== mpp6a Membrane protein, palmitoylated 6a (MAGUK p55 subfamily member 6) in Danio rerio ==

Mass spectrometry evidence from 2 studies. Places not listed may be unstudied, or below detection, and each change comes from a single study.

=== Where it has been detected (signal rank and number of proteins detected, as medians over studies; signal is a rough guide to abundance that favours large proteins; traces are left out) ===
ventricle  no. 2200 of 5000 (1 study)
atrium  no. 2400 of 5300 (1 study)
larval trunk  no. 2900 of 5700 (1 study)